Title: Effect of a TBXT-blocking DARPin on the proteome of IGFBP3-knockout human UM-Chor1 chordoma cells (rows 1–437 of 1311)

Blocking the chordoma driver TBXT (brachyury) strongly induces IGFBP3, a secreted insulin-like growth factor binding protein. To see which effects of TBXT inhibition depend on IGFBP3, human UM-Chor1 chordoma cells expressing Cas9 and an IGFBP3-targeting guide RNA were transduced with the TBXT-binding DARPin D4, which blocks TBXT binding to DNA, or with the non-binding control DARPin E3_5. Whole cells were compared 14 days after transduction.

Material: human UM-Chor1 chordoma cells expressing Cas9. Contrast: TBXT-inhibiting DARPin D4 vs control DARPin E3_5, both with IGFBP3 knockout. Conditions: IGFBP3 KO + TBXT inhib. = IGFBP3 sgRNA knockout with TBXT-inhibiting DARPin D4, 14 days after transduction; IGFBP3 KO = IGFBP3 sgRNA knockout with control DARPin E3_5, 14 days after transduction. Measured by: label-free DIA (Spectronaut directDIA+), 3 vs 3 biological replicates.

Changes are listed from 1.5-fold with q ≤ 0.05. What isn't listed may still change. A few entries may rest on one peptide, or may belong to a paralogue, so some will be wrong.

Of 6565 proteins tested, 516 were higher and 795 lower in “IGFBP3 KO + TBXT inhib.” than in “IGFBP3 KO”.

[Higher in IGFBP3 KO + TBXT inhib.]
  CHIC2; 14x, 3/3 agree, q=0.04
  SERPINB2; 11x, 3/3 agree, q=2e-05
  MYRIP; 7.7x, 2/2 agree, q=0.05
  GLDC; 6.5x, 3/3 agree, q=0.005
  SERPINE1; 5.2x, 3/3 agree, q=6e-05
  ADRB2; 5.2x, 3/3 agree, q=0.0002
  FTH1; 4.6x, 3/3 agree, q=0.0001
  B4GALT3; 4.5x, 3/3 agree, q=0.005
  HMGA2; 4.2x, 3/3 agree, q=6e-06
  SPARC; 3.9x, 3/3 agree, q=0.0001
  ACP6; 3.9x, 3/3 agree, q=0.001
  NGFR; 3.8x, 3/3 agree, q=0.003
  RBIS; 3.7x, 3/3 agree, q=0.0003
  SOD2; 3.7x, 3/3 agree, q=4e-05
  FTL; 3.3x, 3/3 agree, q=0.001
  ALAS1; 3.2x, 3/3 agree, q=0.0006
  LOXL2; 3.2x, 3/3 agree, q=0.0004
  B4GALT1; 3.1x, 3/3 agree, q=3e-06
  ATP8B1; 3.1x, 3/3 agree, q=0.008
  DMAC2L; 3.1x, 3/3 agree, q=5e-05
  NCEH1; 3x, 3/3 agree, q=1e-05
  ENDOG; 3x, 3/3 agree, q=0.0003
  GSDME; 3x, 3/3 agree, q=7e-06
  RMDN2; 3x, 3/3 agree, q=0.007
  GNL3L; 2.9x, 3/3 agree, q=3e-06
  STARD13; 2.9x, 3/3 agree, q=3e-05
  CCDC80; 2.9x, 3/3 agree, q=6e-06
  CTSA; 2.8x, 3/3 agree, q=9e-06
  FAM107B; 2.8x, 3/3 agree, q=1e-05
  RAB31; 2.7x, 3/3 agree, q=8e-05
  RGPD8; 2.7x, 3/3 agree, q=0.006
  STS; 2.7x, 3/3 agree, q=0.005
  ZFP36L1; 2.7x, 3/3 agree, q=1e-05
  SGSH; 2.6x, 3/3 agree, q=0.01
  NCBP2AS2; 2.6x, 3/3 agree, q=0.02
  NT5E; 2.6x, 3/3 agree, q=7e-06
  FEM1C; 2.6x, 3/3 agree, q=0.002
  TRAF1; 2.6x, 3/3 agree, q=0.0007
  RBP3; 2.6x, 2/2 agree, q=0.02
  CSRNP3; 2.6x, 2/2 agree, q=0.02
  GNPTG; 2.5x, 3/3 agree, q=0.0001
  KCNJ14; 2.5x, 2/2 agree, q=0.02
  COQ3; 2.5x, 3/3 agree, q=0.03
  NTN4; 2.5x, 3/3 agree, q=5e-05
  NENF; 2.5x, 3/3 agree, q=0.0003
  RRN3; 2.5x, 3/3 agree, q=0.0007
  DAB2; 2.4x, 3/3 agree, q=1e-05
  THBS1; 2.4x, 3/3 agree, q=0.003
  GALNT7; 2.4x, 3/3 agree, q=0.0003
  HERC4; 2.4x, 3/3 agree, q=6e-06
  SLC7A11; 2.4x, 3/3 agree, q=0.0006
  CORO1C; 2.3x, 3/3 agree, q=3e-06
  AK3; 2.3x, 3/3 agree, q=9e-06
  GDF15; 2.3x, 3/3 agree, q=2e-05
  SQSTM1; 2.3x, 3/3 agree, q=6e-06
  PPIF; 2.3x, 3/3 agree, q=1e-05
  UGCG; 2.3x, 3/3 agree, q=2e-05
  C1QBP; 2.3x, 3/3 agree, q=0.0003
  ATP2B4; 2.3x, 3/3 agree, q=2e-05
  TAF5L; 2.3x, 3/3 agree, q=0.03
  ATAD5; 2.3x, 3/3 agree, q=0.003
  YAE1; 2.2x, 3/3 agree, q=0.01
  ITPR1; 2.2x, 3/3 agree, q=0.0002
  QSOX1; 2.2x, 3/3 agree, q=0.002
  CTSL; 2.2x, 3/3 agree, q=0.0002
  TGFB2; 2.2x, 3/3 agree, q=8e-05
  ZNF593; 2.2x, 3/3 agree, q=8e-06
  MYO1B; 2.2x, 3/3 agree, q=3e-05
  RALGPS2; 2.2x, 3/3 agree, q=0.01
  ZFYVE16; 2.2x, 3/3 agree, q=2e-05
  COQ5; 2.2x, 3/3 agree, q=8e-05
  SCO2; 2.2x, 3/3 agree, q=2e-05
  FLVCR2; 2.2x, 3/3 agree, q=0.001
  FAM234B; 2.2x, 3/3 agree, q=0.05
  IRS2; 2.2x, 3/3 agree, q=6e-05
  LLPH; 2.2x, 3/3 agree, q=0.0002
  PALM2AKAP2; 2.2x, 3/3 agree, q=0.0001
  FKBP14; 2.1x, 3/3 agree, q=4e-05
  TIMM50; 2.1x, 3/3 agree, q=5e-05
  SLC5A3; 2.1x, 3/3 agree, q=0.003
  C19orf53; 2.1x, 3/3 agree, q=3e-05
  LETMD1; 2.1x, 3/3 agree, q=2e-05
  CADM1; 2.1x, 3/3 agree, q=0.0005
  DNAJC3; 2.1x, 3/3 agree, q=2e-05
  FAM83H; 2.1x, 3/3 agree, q=5e-05
  EIF6; 2.1x, 3/3 agree, q=0.0001
  ECM1; 2.1x, 3/3 agree, q=0.0003
  RFTN1; 2.1x, 3/3 agree, q=0.001
  DNAJC16; 2.1x, 3/3 agree, q=0.01
  UAP1; 2.1x, 3/3 agree, q=8e-06
  AKAP12; 2.1x, 3/3 agree, q=0.0001
  SUMF1; 2.1x, 3/3 agree, q=0.0003
  BPGM; 2.1x, 3/3 agree, q=0.0002
  HMOX1; 2x, 3/3 agree, q=5e-05
  SMIM20; 2x, 3/3 agree, q=0.02
  ARRDC3; 2x, 3/3 agree, q=7e-05
  TMEM231; 2x, 3/3 agree, q=0.01
  NNMT; 2x, 3/3 agree, q=5e-06
  TMEM41A; 2x, 3/3 agree, q=0.0003
  LRP12; 2x, 3/3 agree, q=0.0002
  GLRX5; 2x, 3/3 agree, q=0.0009
  SRXN1; 2x, 3/3 agree, q=5e-05
  ABHD11; 2x, 3/3 agree, q=2e-05
  SLC25A16; 2x, 3/3 agree, q=0.01
  SLC36A1; 2x, 3/3 agree, q=0.002
  SLC66A3; 2x, 3/3 agree, q=0.007
  TFB2M; 2x, 3/3 agree, q=9e-06
  TIMMDC1; 2x, 3/3 agree, q=9e-05
  RRAS2; 2x, 3/3 agree, q=2e-05
  PTGES2; 2x, 3/3 agree, q=6e-06
  LTBP1; 2x, 3/3 agree, q=0.001
  AHNAK2; 2x, 3/3 agree, q=5e-05
  BASP1; 2x, 3/3 agree, q=0.01
  UBXN8; 2x, 3/3 agree, q=0.001
  OS9; 2x, 3/3 agree, q=0.0003
  CCDC107; 2x, 3/3 agree, q=0.02
  ANK2; 2x, 3/3 agree, q=9e-06
  DPYSL3; 2x, 3/3 agree, q=0.0002
  TIMM8A; 2x, 3/3 agree, q=0.03
  TNFAIP8; 2x, 3/3 agree, q=0.001
  PAG1; 2x, 3/3 agree, q=0.0007
  SEC11C; 2x, 3/3 agree, q=1e-05
  RAPGEF4; 2x, 2/2 agree, q=0.001
  PAM; 2x, 3/3 agree, q=0.002
  GRPEL1; 2x, 3/3 agree, q=2e-05
  PGRMC2; 1.9x, 3/3 agree, q=6e-05
  RSL24D1; 1.9x, 3/3 agree, q=0.0002
  TIMM23; 1.9x, 3/3 agree, q=0.002
  NRP1; 1.9x, 3/3 agree, q=0.0007
  MTRF1L; 1.9x, 3/3 agree, q=0.001
  PPAN; 1.9x, 3/3 agree, q=0.0001
  NDUFAF6; 1.9x, 3/3 agree, q=0.0006
  ITGB3; 1.9x, 3/3 agree, q=3e-05
  CCBE1; 1.9x, 3/3 agree, q=0.05
  PLOD2; 1.9x, 3/3 agree, q=2e-05
  ERBIN; 1.9x, 3/3 agree, q=4e-05
  SLC2A3/SLC2A14; 1.9x, 3/3 agree, q=0.0001
  RASAL2; 1.9x, 3/3 agree, q=6e-05
  TUFT1; 1.9x, 3/3 agree, q=0.0004
  NDST1; 1.9x, 3/3 agree, q=0.0003
  SLC25A19; 1.9x, 3/3 agree, q=0.0002
  SQOR; 1.9x, 3/3 agree, q=3e-05
  LACTB; 1.9x, 3/3 agree, q=0.0001
  COQ10B; 1.9x, 3/3 agree, q=0.002
  RRP12; 1.9x, 3/3 agree, q=1e-05
  OXA1L; 1.9x, 3/3 agree, q=0.0007
  APP; 1.9x, 3/3 agree, q=4e-05
  AMFR; 1.9x, 3/3 agree, q=0.0001
  SCO1; 1.9x, 3/3 agree, q=0.0004
  TXN; 1.9x, 3/3 agree, q=8e-05
  ZPR1; 1.9x, 3/3 agree, q=0.003
  STX3; 1.9x, 3/3 agree, q=0.0001
  TGFB1; 1.9x, 3/3 agree, q=0.0001
  NFASC; 1.9x, 3/3 agree, q=5e-05
  RPE; 1.9x, 3/3 agree, q=0.0006
  TMPPE; 1.9x, 3/3 agree, q=0.007
  PRKCA; 1.9x, 3/3 agree, q=0.0003
  SURF2; 1.9x, 3/3 agree, q=0.0001
  CD44; 1.9x, 3/3 agree, q=5e-05
  C11orf98; 1.9x, 3/3 agree, q=0.0005
  LYRM4; 1.9x, 3/3 agree, q=0.0009
  RDH13; 1.9x, 3/3 agree, q=0.0003
  STX8; 1.9x, 3/3 agree, q=0.0003
  NCS1; 1.9x, 3/3 agree, q=0.01
  TOMM22; 1.9x, 3/3 agree, q=0.0002
  CALCOCO1; 1.9x, 3/3 agree, q=0.0007
  PDCD5; 1.9x, 3/3 agree, q=0.009
  CCN1; 1.9x, 3/3 agree, q=0.0004
  GTPBP8; 1.9x, 3/3 agree, q=0.001
  MYL9; 1.8x, 3/3 agree, q=6e-05
  GTF2H2C; 1.8x, 3/3 agree, q=0.05
  TOMM20; 1.8x, 3/3 agree, q=0.0006
  NF2; 1.8x, 3/3 agree, q=2e-05
  CTSB; 1.8x, 3/3 agree, q=3e-05
  ACTA1; 1.8x, 3/3 agree, q=0.04
  IDH3B; 1.8x, 3/3 agree, q=2e-05
  MARS2; 1.8x, 3/3 agree, q=0.0008
  NDUFAF2; 1.8x, 3/3 agree, q=0.0002
  TMEM177; 1.8x, 3/3 agree, q=0.002
  BCCIP; 1.8x, 3/3 agree, q=8e-05
  MARCKS; 1.8x, 3/3 agree, q=0.0006
  DLG1; 1.8x, 3/3 agree, q=2e-05
  PBXIP1; 1.8x, 3/3 agree, q=7e-05
  MTRR; 1.8x, 3/3 agree, q=0.0006
  TXNRD1; 1.8x, 3/3 agree, q=2e-05

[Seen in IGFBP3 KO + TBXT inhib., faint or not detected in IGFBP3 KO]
  SEMA3C; 3/3 replicates
  PALMD; 3/3 replicates
  COQ4; 3/3 replicates
  KCTD12; 3/3 replicates
  AKR1C3; 3/3 replicates
  P3H2; 3/3 replicates

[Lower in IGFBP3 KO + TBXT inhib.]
  DHRS2; 23x, 3/3 agree, q=3e-06
  OXTR; 11x, 2/2 agree, q=0.0003
  EMILIN1; 10x, 2/2 agree, q=0.004
  SLC4A11; 8.1x, 3/3 agree, q=2e-06
  GAS7; 7.8x, 3/3 agree, q=0.001
  KRT8; 7.8x, 3/3 agree, q=2e-05
  FHL1; 7.7x, 3/3 agree, q=0.002
  TSPAN7; 7.5x, 3/3 agree, q=0.001
  KRT18; 6.9x, 3/3 agree, q=2e-06
  KRT19; 6.9x, 3/3 agree, q=2e-06
  H2AC20/H2AC18; 6.7x, 3/3 agree, q=0.001
  TMEM163; 6.3x, 3/3 agree, q=5e-06
  TAGLN; 6.2x, 3/3 agree, q=1e-05
  OAS2; 5.9x, 3/3 agree, q=3e-06
  PDE1A; 5.9x, 3/3 agree, q=3e-06
  USP35; 5.7x, 2/2 agree, q=0.0007
  EHD3; 5.7x, 3/3 agree, q=2e-06
  OLFM2; 5.7x, 3/3 agree, q=2e-06
  CKS1B; 5.6x, 2/2 agree, q=0.0002
  CCNB1; 5.5x, 2/2 agree, q=0.002
  PREX1; 5.3x, 3/3 agree, q=1e-05
  TMEM100; 5.2x, 3/3 agree, q=8e-06
  MFGE8; 5.2x, 3/3 agree, q=2e-06
  SASH1; 5.2x, 3/3 agree, q=3e-05
  SAC3D1; 5.1x, 2/2 agree, q=0.01
  CA2; 4.9x, 3/3 agree, q=2e-06
  ADAM19; 4.9x, 3/3 agree, q=5e-05
  RENBP; 4.8x, 3/3 agree, q=5e-06
  COL2A1; 4.8x, 3/3 agree, q=4e-06
  TK1; 4.8x, 3/3 agree, q=1e-05
  CASKIN2; 4.8x, 3/3 agree, q=0.008
  RNASE1; 4.8x, 3/3 agree, q=0.001
  HPCAL4; 4.8x, 3/3 agree, q=4e-05
  UBA52; 4.7x, 3/3 agree, q=0.03
  IFI27; 4.5x, 2/2 agree, q=0.001
  WDR62; 4.5x, 3/3 agree, q=5e-05
  PLXNA2; 4.5x, 3/3 agree, q=5e-05
  AKR1B10; 4.4x, 3/3 agree, q=9e-06
  CDCA5; 4.4x, 3/3 agree, q=6e-05
  ANXA8; 4.3x, 3/3 agree, q=0.0006
  DYNLT3; 4.2x, 3/3 agree, q=0.009
  COL8A1; 4.2x, 3/3 agree, q=0.003
  APAF1; 4.2x, 3/3 agree, q=0.0003
  KLHL7; 4.2x, 3/3 agree, q=3e-06
  PKMYT1; 4.1x, 3/3 agree, q=0.0004
  LRRC7; 4.1x, 2/2 agree, q=0.002
  FHL2; 4.1x, 3/3 agree, q=0.01
  NFATC2; 4x, 3/3 agree, q=0.0003
  HSP90AA4P; 4x, 3/3 agree, q=0.003
  PLEKHH2; 4x, 3/3 agree, q=2e-05
  PITPNM3; 4x, 3/3 agree, q=1e-05
  VKORC1; 3.9x, 3/3 agree, q=0.05
  LMNB1; 3.9x, 3/3 agree, q=0.0002
  KIFC1; 3.9x, 3/3 agree, q=3e-05
  ANXA8L1; 3.9x, 3/3 agree, q=0.0002
  NRP2; 3.9x, 3/3 agree, q=2e-05
  C1QTNF3; 3.9x, 3/3 agree, q=0.0003
  ANK3; 3.8x, 3/3 agree, q=2e-05
  KIF22; 3.8x, 2/2 agree, q=0.002
  OAS1; 3.7x, 3/3 agree, q=3e-05
  RPS27A; 3.7x, 3/3 agree, q=0.05
  SHROOM2; 3.7x, 3/3 agree, q=4e-05
  EIF1AY; 3.6x, 3/3 agree, q=0.02
  PAPSS1; 3.6x, 3/3 agree, q=2e-06
  ST3GAL1; 3.6x, 3/3 agree, q=3e-06
  UGP2; 3.6x, 3/3 agree, q=2e-06
  RSAD2; 3.6x, 3/3 agree, q=0.0002
  PAQR4; 3.6x, 3/3 agree, q=0.001
  TGFA; 3.5x, 3/3 agree, q=0.008
  IVNS1ABP; 3.5x, 3/3 agree, q=0.0007
  ABLIM2; 3.5x, 3/3 agree, q=3e-05
  DHX58; 3.5x, 3/3 agree, q=0.0004
  LRATD2; 3.4x, 3/3 agree, q=0.0001
  TIMP3; 3.4x, 3/3 agree, q=0.0001
  SAMD9L; 3.4x, 3/3 agree, q=2e-06
  HSPA2; 3.4x, 3/3 agree, q=3e-06
  EPHA4; 3.4x, 3/3 agree, q=6e-06
  ANKRD13B; 3.4x, 3/3 agree, q=2e-05
  TBXT; 3.4x, 3/3 agree, q=2e-05
  PBK; 3.4x, 3/3 agree, q=0.0003
  SPATS2L; 3.3x, 3/3 agree, q=2e-06
  SYT10; 3.3x, 3/3 agree, q=5e-05
  WDHD1; 3.3x, 2/2 agree, q=0.0004
  KANK1; 3.3x, 3/3 agree, q=2e-06
  LIMS1; 3.2x, 3/3 agree, q=0.01
  NOS1AP; 3.2x, 3/3 agree, q=0.0001
  ANLN; 3.2x, 3/3 agree, q=3e-06
  FZD7; 3.2x, 3/3 agree, q=0.01
  TNS3; 3.2x, 3/3 agree, q=3e-06
  ZNF460; 3.2x, 3/3 agree, q=0.02
  FGF1; 3.2x, 3/3 agree, q=1e-05
  DOCK11; 3.2x, 3/3 agree, q=2e-06
  ACSL6; 3.2x, 3/3 agree, q=2e-05
  COL6A3; 3.2x, 3/3 agree, q=7e-06
  SLC7A2; 3.1x, 3/3 agree, q=0.0002
  SLC2A13; 3.1x, 3/3 agree, q=0.0009
  PAPSS2; 3.1x, 3/3 agree, q=2e-06
  NDE1; 3.1x, 3/3 agree, q=0.0004
  AURKB; 3.1x, 3/3 agree, q=4e-05
  PARP10; 3.1x, 3/3 agree, q=2e-05
  CAT; 3.1x, 3/3 agree, q=2e-06
  DENND2B; 3.1x, 2/2 agree, q=0.004
  MKI67; 3.1x, 3/3 agree, q=2e-05
  CMPK2; 3x, 3/3 agree, q=6e-05
  COLGALT2; 3x, 3/3 agree, q=3e-06
  PRELP; 3x, 3/3 agree, q=0.0002
  IFIT1; 3x, 3/3 agree, q=1e-05
  PPP1R15A; 3x, 2/2 agree, q=0.01
  DHRS3; 3x, 3/3 agree, q=5e-05
  PLSCR1; 3x, 3/3 agree, q=2e-05
  MAGED1; 3x, 3/3 agree, q=0.001
  SP110; 3x, 3/3 agree, q=9e-05
  ATP1A3; 2.9x, 3/3 agree, q=0.002
  CHTF18; 2.9x, 3/3 agree, q=0.0001
  TOP2A; 2.9x, 3/3 agree, q=1e-05
  TSPAN6; 2.9x, 3/3 agree, q=0.02
  CCN2; 2.9x, 3/3 agree, q=3e-05
  CRIP2; 2.9x, 3/3 agree, q=0.0003
  DSCC1; 2.9x, 2/2 agree, q=0.01
  GDA; 2.9x, 3/3 agree, q=2e-06
  SNX18; 2.9x, 3/3 agree, q=6e-06
  STAT2; 2.8x, 3/3 agree, q=6e-06
  LIG1; 2.8x, 3/3 agree, q=0.0001
  MAPK9; 2.8x, 3/3 agree, q=2e-05
  NAPRT; 2.8x, 3/3 agree, q=2e-05
  ISG15; 2.8x, 3/3 agree, q=2e-05
  SLC31A1; 2.8x, 3/3 agree, q=0.003
  RRM2; 2.8x, 3/3 agree, q=6e-06
  CBX4; 2.8x, 3/3 agree, q=0.001
  IQGAP3; 2.8x, 3/3 agree, q=3e-06
  ZDHHC12; 2.8x, 3/3 agree, q=0.0003
  TPX2; 2.8x, 2/2 agree, q=0.02
  RACGAP1; 2.7x, 3/3 agree, q=0.0006
  XYLB; 2.7x, 3/3 agree, q=1e-05
  PDHA2; 2.7x, 3/3 agree, q=0.01
  SDHC; 2.7x, 3/3 agree, q=0.008
  HMGB2; 2.7x, 3/3 agree, q=7e-06
  FAM98C; 2.7x, 2/2 agree, q=0.01
  DPYSL4; 2.7x, 3/3 agree, q=0.01
  SLC44A1; 2.7x, 3/3 agree, q=1e-05
  SPC25; 2.7x, 2/2 agree, q=0.0007
  MAD2L1; 2.7x, 3/3 agree, q=2e-05
  CORO1A; 2.7x, 3/3 agree, q=0.009
  GFPT2; 2.7x, 3/3 agree, q=3e-06
  DYNLL1; 2.7x, 3/3 agree, q=0.0003
  GPAT4; 2.7x, 3/3 agree, q=3e-05
  COL11A1; 2.7x, 3/3 agree, q=0.0006
  ZNF706; 2.7x, 3/3 agree, q=0.03
  G6PC3; 2.6x, 3/3 agree, q=0.01
  UBA7; 2.6x, 3/3 agree, q=0.001
  PPP1R14C; 2.6x, 3/3 agree, q=5e-05
  HERC5; 2.6x, 3/3 agree, q=0.0001
  H1-3; 2.6x, 3/3 agree, q=1e-05
  ESYT2; 2.6x, 3/3 agree, q=2e-06
  SORBS2; 2.6x, 3/3 agree, q=1e-05
  SLC26A2; 2.6x, 3/3 agree, q=0.0001
  JPH2; 2.6x, 3/3 agree, q=0.0002
  MRC2; 2.6x, 3/3 agree, q=2e-05
  ZFYVE19; 2.6x, 3/3 agree, q=2e-05
  TCEA2; 2.6x, 3/3 agree, q=0.0002
  COBLL1; 2.6x, 3/3 agree, q=6e-06
  MDP1; 2.5x, 2/2 agree, q=0.004
  HLA-H; 2.5x, 3/3 agree, q=0.008
  MT-ND2; 2.5x, 3/3 agree, q=0.0008
  CDK1; 2.5x, 3/3 agree, q=3e-06
  PTK2B; 2.5x, 3/3 agree, q=6e-05
  CSRP2; 2.5x, 3/3 agree, q=2e-05
  HLA-F; 2.5x, 2/2 agree, q=0.005
  OASL; 2.5x, 3/3 agree, q=0.0008
  CADPS2; 2.5x, 3/3 agree, q=1e-05
  MRPL52; 2.5x, 3/3 agree, q=0.01
  POLA1; 2.5x, 3/3 agree, q=0.001
  SRD5A3; 2.5x, 3/3 agree, q=0.04
  POTEF; 2.5x, 3/3 agree, q=0.0007
  STXBP6; 2.5x, 3/3 agree, q=3e-05
  ZNF565; 2.5x, 2/2 agree, q=0.04
  OAS3; 2.5x, 3/3 agree, q=4e-06
  NSL1; 2.4x, 3/3 agree, q=0.002
  DDR2; 2.4x, 3/3 agree, q=1e-05
  KIF23; 2.4x, 3/3 agree, q=8e-05
  IRS1; 2.4x, 3/3 agree, q=2e-05
  B4GALT4; 2.4x, 3/3 agree, q=0.0001
  TMEM106A; 2.4x, 3/3 agree, q=5e-05
  RNH1; 2.4x, 3/3 agree, q=0.02
  PTTG1IP; 2.4x, 3/3 agree, q=0.03

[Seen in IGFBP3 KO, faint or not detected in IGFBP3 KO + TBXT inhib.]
  CERS1; 3/3 replicates
  CHST4; 3/3 replicates
  XYLT1; 3/3 replicates
  LIMK2; 3/3 replicates
  CPA2; 3/3 replicates
  MRGPRX3; 3/3 replicates
  SLC15A3; 3/3 replicates
  C11orf96; 3/3 replicates
  EPHB1; 3/3 replicates
  GFRA1; 3/3 replicates
  USP18; 3/3 replicates
  SHCBP1; 3/3 replicates
  DGKG; 3/3 replicates
  FOXC2; 3/3 replicates
  PDE4D; 3/3 replicates
  ZFP30; 3/3 replicates
  ASXL2; 3/3 replicates
  GAL3ST4; 3/3 replicates
  NEDD9; 3/3 replicates
  SNAP47; 3/3 replicates
  ZNF699; 3/3 replicates
  RBM24/RBM38; 3/3 replicates
  ALPK2; 3/3 replicates
  HSD17B8; 3/3 replicates
  KIF2C; 3/3 replicates
  HAPLN1; 3/3 replicates
  FZD8; 3/3 replicates
  SARG; 3/3 replicates
  ATG4C; 3/3 replicates
  DLG2; 3/3 replicates
  CDCA8; 3/3 replicates
  JMJD7; 3/3 replicates
  CHEK1; 3/3 replicates
  GCH1; 3/3 replicates
  TUT1; 3/3 replicates
  ACCS; 3/3 replicates
  POLE; 3/3 replicates
  CIP2A; 3/3 replicates
  CENPM; 3/3 replicates
  PRR5L; 3/3 replicates
  SALL3; 3/3 replicates
  ZNF503; 3/3 replicates
  FRY; 3/3 replicates
  SCARA5; 3/3 replicates
  C3; 3/3 replicates
  FAM135B; 3/3 replicates
  GRK4; 3/3 replicates
  TTK; 3/3 replicates
  NFIA; 3/3 replicates
  GSTM2; 3/3 replicates
  TAF1C; 3/3 replicates
  CLCN5; 3/3 replicates
  NCOR1; 3/3 replicates
  GSG1L; 3/3 replicates
  BUB1B; 3/3 replicates
  FBXO44; 3/3 replicates
  RIOX1; 3/3 replicates
  FAM193A; 3/3 replicates
  SHROOM1; 3/3 replicates
  EZH2; 3/3 replicates
  LGR5; 3/3 replicates

Even without IGFBP3, TBXT inhibition lowers the keratins KRT8, KRT18 and KRT19 and mitotic proteins such as CCNB1 and CKS1B, and EZH2 is not detected with D4. OAS2 and IFIT1 still decrease, while SERPINE1, SERPINB2, SOD2 and the ferritin chains rise. The IGFBP3 knockout was made with a guide RNA in a cell population, not in a single clone.